**Stool lipids in humans on a fiber-free enteral formula versus an omnivore diet**

Healthy omnivores in an inpatient unit were randomly assigned to a controlled omnivore diet or to a fiber-free enteral nutrition formula (Modulen IBD) of similar macronutrient make-up. Both groups received oral vancomycin and neomycin and a polyethylene glycol bowel purge during the study. Stool lipids were profiled by reversed-phase LC-MS in positive mode and combined per volunteer.

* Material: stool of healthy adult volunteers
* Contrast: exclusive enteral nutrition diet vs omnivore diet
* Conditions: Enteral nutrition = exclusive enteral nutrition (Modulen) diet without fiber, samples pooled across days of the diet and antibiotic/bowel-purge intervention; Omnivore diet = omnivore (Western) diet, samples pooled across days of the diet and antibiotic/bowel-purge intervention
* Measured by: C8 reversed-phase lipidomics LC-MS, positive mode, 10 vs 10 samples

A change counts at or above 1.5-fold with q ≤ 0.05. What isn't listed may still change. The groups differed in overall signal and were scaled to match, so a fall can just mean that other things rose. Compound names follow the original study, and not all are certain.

Of 153 compounds compared, 42 were higher and 34 lower in “Enteral nutrition” than in “Omnivore diet”.

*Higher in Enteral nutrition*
{"Metabolite": "TG 42:0", "Fold": "18-fold", "Same direction in": "10/10"}
{"Metabolite": "TG 44:2", "Fold": "11-fold", "Same direction in": "10/10"}
{"Metabolite": "PC 38:6", "Fold": "7.4-fold", "Same direction in": "10/10"}
{"Metabolite": "TG 46:3", "Fold": "7.2-fold", "Same direction in": "9/10"}
{"Metabolite": "N-Palmitoyl ethanolamine", "Fold": "6.8-fold", "Same direction in": "10/10"}
{"Metabolite": "TG 44:1", "Fold": "6.5-fold", "Same direction in": "10/10"}
{"Metabolite": "TG 45:1", "Fold": "6.4-fold", "Same direction in": "10/10"}
{"Metabolite": "TG 56:8", "Fold": "5.9-fold", "Same direction in": "10/10"}
{"Metabolite": "TG 56:7", "Fold": "5.7-fold", "Same direction in": "10/10"}
{"Metabolite": "TG 47:1", "Fold": "5.7-fold", "Same direction in": "10/10"}
{"Metabolite": "TG 44:0", "Fold": "5.5-fold", "Same direction in": "10/10"}
{"Metabolite": "TG 46:1", "Fold": "5.5-fold", "Same direction in": "10/10"}
{"Metabolite": "TG 46:4", "Fold": "5.3-fold", "Same direction in": "9/10"}
{"Metabolite": "PC 32:1", "Fold": "5.3-fold", "Same direction in": "10/10"}
{"Metabolite": "PE 36:0", "Fold": "5.1-fold", "Same direction in": "10/10"}
{"Metabolite": "TG 46:2", "Fold": "5.1-fold", "Same direction in": "10/10"}
{"Metabolite": "PC 36:4", "Fold": "4.7-fold", "Same direction in": "10/10"}
{"Metabolite": "PC 38:3", "Fold": "4.6-fold", "Same direction in": "9/10"}
{"Metabolite": "PE 32:0", "Fold": "4.2-fold", "Same direction in": "10/10"}
{"Metabolite": "TG 49:1", "Fold": "4.1-fold", "Same direction in": "10/10"}
{"Metabolite": "TG 47:0", "Fold": "4.1-fold", "Same direction in": "10/10"}
{"Metabolite": "PC 30:0", "Fold": "4.1-fold", "Same direction in": "10/10"}
{"Metabolite": "TG 45:0", "Fold": "3.9-fold", "Same direction in": "10/10"}
{"Metabolite": "PC 34:2", "Fold": "3.4-fold", "Same direction in": "10/10"}
{"Metabolite": "PC 36:3", "Fold": "3.3-fold", "Same direction in": "10/10"}
{"Metabolite": "LPC 14:0", "Fold": "3.3-fold", "Same direction in": "9/10"}
{"Metabolite": "PC 38:4", "Fold": "3.1-fold", "Same direction in": "9/10"}
{"Metabolite": "CE 20:5", "Fold": "3-fold", "Same direction in": "10/10"}
{"Metabolite": "PE 34:0", "Fold": "2.7-fold", "Same direction in": "10/10"}
{"Metabolite": "TG 48:1", "Fold": "2.5-fold", "Same direction in": "10/10"}
{"Metabolite": "CE 14:0", "Fold": "2.5-fold", "Same direction in": "10/10"}
{"Metabolite": "PC 34:1", "Fold": "2.5-fold", "Same direction in": "10/10"}
{"Metabolite": "TG 48:4", "Fold": "2.4-fold", "Same direction in": "8/10"}
{"Metabolite": "TG 46:0", "Fold": "2.4-fold", "Same direction in": "9/10"}
{"Metabolite": "PC 36:2", "Fold": "2.3-fold", "Same direction in": "8/10"}
{"Metabolite": "PC 32:0", "Fold": "2.3-fold", "Same direction in": "10/10"}
{"Metabolite": "TG 56:6", "Fold": "2.1-fold", "Same direction in": "10/10"}
{"Metabolite": "LPC 20:3", "Fold": "2-fold", "Same direction in": "10/10"}
{"Metabolite": "MG 16:1", "Fold": "2-fold", "Same direction in": "10/10"}
{"Metabolite": "PC 36:1", "Fold": "2-fold", "Same direction in": "8/10"}
{"Metabolite": "DG 30:0", "Fold": "1.7-fold", "Same direction in": "9/10"}
{"Metabolite": "DG 32:1", "Fold": "1.6-fold", "Same direction in": "10/10"}

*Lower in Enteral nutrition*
{"Name": "TG 54:8", "Fold": "18-fold", "Same direction in": "10/10"}
{"Name": "TG 52:0", "Fold": "16-fold", "Same direction in": "10/10"}
{"Name": "TG 50:0", "Fold": "6.6-fold", "Same direction in": "10/10"}
{"Name": "TG 54:7", "Fold": "6.3-fold", "Same direction in": "10/10"}
{"Name": "TG 52:5", "Fold": "5.7-fold", "Same direction in": "10/10"}
{"Name": "TG 54:1", "Fold": "5.6-fold", "Same direction in": "10/10"}
{"Name": "TG 54:6", "Fold": "5.4-fold", "Same direction in": "10/10"}
{"Name": "TG 52:6", "Fold": "5.3-fold", "Same direction in": "9/10"}
{"Name": "TG 54:5", "Fold": "4-fold", "Same direction in": "10/10"}
{"Name": "DG 36:3", "Fold": "4-fold", "Same direction in": "10/10"}
{"Name": "TG 56:1", "Fold": "3.7-fold", "Same direction in": "10/10"}
{"Name": "TG 54:4", "Fold": "3.7-fold", "Same direction in": "10/10"}
{"Name": "DG 36:4", "Fold": "3.7-fold", "Same direction in": "10/10"}
{"Name": "TG 54:2", "Fold": "3.4-fold", "Same direction in": "10/10"}
{"Name": "TG 54:3", "Fold": "3.4-fold", "Same direction in": "10/10"}
{"Name": "CE 18:0", "Fold": "3.1-fold", "Same direction in": "10/10"}
{"Name": "DG 36:2", "Fold": "3-fold", "Same direction in": "10/10"}
{"Name": "TG 56:3", "Fold": "2.8-fold", "Same direction in": "10/10"}
{"Name": "TG 52:3", "Fold": "2.8-fold", "Same direction in": "10/10"}
{"Name": "TG 52:1", "Fold": "2.8-fold", "Same direction in": "10/10"}
{"Name": "TG 56:5", "Fold": "2.6-fold", "Same direction in": "10/10"}
{"Name": "TG 52:4", "Fold": "2.5-fold", "Same direction in": "10/10"}
{"Name": "TG 52:2", "Fold": "2.4-fold", "Same direction in": "10/10"}
{"Name": "CE 22:4", "Fold": "2.3-fold", "Same direction in": "9/10"}
{"Name": "TG 55:3", "Fold": "2.3-fold", "Same direction in": "8/10"}
{"Name": "TG 56:4", "Fold": "2.2-fold", "Same direction in": "10/10"}
{"Name": "CE 20:3", "Fold": "2-fold", "Same direction in": "10/10"}
{"Name": "TG 56:2", "Fold": "2-fold", "Same direction in": "10/10"}
{"Name": "DG 36:0", "Fold": "2-fold", "Same direction in": "10/10"}
{"Name": "SM 18:1;O2/18:0", "Fold": "1.9-fold", "Same direction in": "9/10"}
{"Name": "DG 34:2", "Fold": "1.9-fold", "Same direction in": "10/10"}
{"Name": "TG 49:3", "Fold": "1.9-fold", "Same direction in": "10/10"}
{"Name": "DG 34:3", "Fold": "1.9-fold", "Same direction in": "10/10"}
{"Name": "TG 50:3", "Fold": "1.7-fold", "Same direction in": "10/10"}

Triacylglycerols with short total chain lengths (42 to 47 carbons) rise several-fold on the formula, which fits a formula fat richer in shorter saturated fatty acids. The 52- and 54-carbon triacylglycerols and the 36-carbon diacylglycerols typical of a mixed diet fall.